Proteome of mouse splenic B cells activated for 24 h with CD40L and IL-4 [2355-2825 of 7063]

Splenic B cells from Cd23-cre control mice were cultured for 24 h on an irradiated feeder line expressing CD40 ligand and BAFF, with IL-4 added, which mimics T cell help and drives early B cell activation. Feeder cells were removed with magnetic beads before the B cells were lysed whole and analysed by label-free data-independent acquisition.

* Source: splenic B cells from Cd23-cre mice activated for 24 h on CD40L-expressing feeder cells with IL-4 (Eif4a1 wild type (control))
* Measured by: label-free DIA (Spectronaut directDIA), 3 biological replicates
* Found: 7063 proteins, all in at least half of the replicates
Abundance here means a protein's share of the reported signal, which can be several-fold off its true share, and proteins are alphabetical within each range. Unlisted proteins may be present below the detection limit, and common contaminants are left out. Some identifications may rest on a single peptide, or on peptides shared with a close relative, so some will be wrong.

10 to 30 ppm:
Aak1; Aasdhppt; Abi3; Ablim1; Abt1; Acss1; Acyp1; Adar; Adi1; Adpgk; Akap13; Akap9; Aldh4a1; Anapc5; Anapc7; Ankrd13a; Anxa2; Ap3m1; Arfgef1; Arfip1; Arhgap27; Arid3a; Armc1; Arpc1a; As3mt; Ash2l; Asns; Aspscr1; Atad2b; Atox1.
Atp5f1e; Atp5mj; Atp6v0d1; Aup1; B4galnt1; Babam1; Bacc1; Bcap29; Bcar3; Bcat2; Bcl11a; Bcl2l13; Bcl9; Ca2; Cab39l; Camk1d; Carhsp1; Casp3; Ccdc9; Ccdc93; Ccnt1; Cd40; Cdc123; Cdc16; Cdc34; Cdk5rap3; Cdk7; Cep162; Cept1; Cers2.
Chaf1a; Chaf1b; Chek1; Chmp1b1; Chuk; Cirbp; Clec2d; Cmpk2; Cnot2; Coasy; Commd2; Coq9; Cpt1a; Cpt2; Crebbp; Crtc2; Csnk1d; Cstf2t; Ctu2; Cwc27; Cybb; Cyth4; Czib; Dcaf8; Dcp1a; Dctn3; Dctn4; Ddx50; Def6; Dera.
Dhodh; Dhx57; Dmap1; Dna2; Dnaaf10; Dnaja3; Dnajb6; Dok1; Dpp9; Dstn; Dtymk; Dus3l; Ebp; Ecd; Echdc1; Ehd2; Eif2ak4; Eif4e2; Emc2; Eml3; Enoph1; Erbin; Erg28; Ermp1; Exoc3; Exosc1; Ezh2; Fam114a2; Fam162a; Fchsd2.
Flnc; Fmnl2; Fmr1; Fnbp4; Fnta; Foxk1; Fryl; Fscn1; Fundc2; Galk2; Gbp3; Gclc; Get4; Gfm2; Gga1; Ggct; Gid8; Gltp; Gmfg; Gnas; Gnl3l; Gnpda1; Golgb1; Gpatch4; Gstt2; Gtf2e1; H2-Q7; H2bc26; Haao; Hacd3.
Hccs; Hdhd2; Hexim1; Hibadh; Hibch; Hirip3; Hmgcl; Hnrnph3; Hs1bp3; Hsdl1; Hspa1b/Hspa1a; Iah1; Ifi203; Igkv6-17; Ilk; Ints10; IntS13; Ints8; Iqgap3; Irag2; Irgm1; Isoc2a; Itgb1; Itpr1; Itpr2; Jmjd6; Kdm1a; Kdm2a; Kif4; Kmo.
Kri1; Kti12; Lamp1; Lamp2; Lars2; Lclat1; Ldah; Lgals1; Lmna; Lpcat1; Lrrk2; LRWD1; Mad1l1; Mak16; Malt1; Man2a1; Mapk3; Mavs; Mbd2; Mcl1; Mdp1; Mecr; Med23; Med8; Mepce; Metap1; Mettl1; Mettl13; Mettl26; Mettl3.
Mideas; Mios; Mkln1; Mmtag2; Mob3a; Mocs1; Morf4l2; Mpdu1; Mpst; Mre11; Mrfap1; Mrpl1; Mrpl13; Mrpl15; Mrpl17; Mrpl19; Mrpl39; Mrpl40; Mrpl43; Mrpl44; Mrpl45; Mrpl46; Mrpl9; Mrps23; Mrps9; Mycbp; Mycbp2; Mydgf; Myh14; Myo9b.
Naa35; Nat2; Ncdn; Nceh1; Nck1; Ncor1; Ncor2; Ndufa5; Ndufa6; Ndufaf2; Ndufb3; Ndufb4; Ndufb9; Ndufs4; Nek9; Nelfcd; Nelfe; Nfu1; Nfyc; Nhlrc2; Nif3l1; Nipsnap2; Nit2; Nln; Nmral1; Nol7; Nom1; Nrf1; Nsmce3; Nt5c3a.
Nt5c3b; Nubp1; Nufip2; Nup37; Oga; Os9; Osbpl8; Osgep; P06330 (Ig heavy chain V region AC38 205.12); P10404 (MLV-related proviral Env polyprotein); Pals2; Parp14; Patl1; Pccb; Pcid2; Pcif1; Pcm1; Pcnt; Pdcd4; Pdhx; Pdxdc1; Pgap1; Phax; Phf2; Phf3; Phpt1; Pi4k2a; Pikfyve; Pin4; Pisd.
Plekho2; Plgrkt; Plin3; Pogz; Pold3; Pole3; Polr3a; Ppa2; Ppfia1; Ppig; Ppil3; Ppm1a; Ppp1r21; Ppp2r5c; Ppp3r1; Ppp4r1; Preb; Prim1; Prim2; Prkag1; Prmt3; Prorsd1; Prpf39; Prxl2b; Psme3ip1; Psmf1; Psmg3; Pus10; Q3TQI7 (Splicing factor C9orf78 homolog); Q8C5K5 (Uncharacterized protein CXorf38 homolog).
Rab5b; Rab8a; Rabggta; Rap2c; Rapgef1; Rasa3; Rbm5; Rbm7; Rbmxl1; Rer1; Riok1; Riok2; Ripk1; Rnaseh2a; Rnaseh2b; Rnf2; Rngtt; Rock1; Rpap1; Rpf1; Rragc; Rsl24d1; Runx3; S100a11; Satb1; Scaf1; Scly; Scrib; Sdf2l1; Sec61g.
Sel1l; Senp3; Sfn; Sfr1; Skic3; Slamf7; Slc16a1; Slc25a20; Slc7a1; Slk; Smarcd1; Smc5; Smc6; Smg1; Snap23; Sorl1; Spg21; Spr; Sptlc1; Srbd1; Ssu72; Stim1; Stk26; Strip1; Stx8; Supt4h1a/Supt4h1b; Syap1; Syne1; Synj2bp; Sypl1.
Szrd1; Taf1; Taf6; Tapbpl; Tapt1; Tarbp1; Tars2; Tars3; Tbk1; Them6; Timeless; Timm13; Timm23; Tlr9; Tm9sf3; Tm9sf4; Tmem14c; Tmem176b; Tmx1; Tnfaip3; Tnfaip8; Toe1; Tomm22; Topbp1; Tor3a; Tram1; Trappc4; Trappc5; Trappc6b; Trim33.
Trmt10c; Trmt5; Trmt61a; Ttc38; Ttf2; Ttpal; Tubg1; Tubgcp3; Tut4; Txndc12; Uba7; Ube2e3; Ube2j1; Ube2v1; Ube2z; Ubl4a; Ubr2; Ubxn7; Ung; Use1; Usp25; Usp8; Utp11; Vamp3; Vps25; Vps35l; Vps50; Vps51; Vrk3; Wapl.
Washc4; Wbp2; Wdr26; Wdr44; Wrnip1; Wtap; Xrcc1; Yars2; Ythdc1; Ythdf1; Zc3h13; Zc3h4; Zc3hc1; Zmynd8; Znf22; Znf318; Znf598; Znf608; Znhit6; Zw10; Zyx.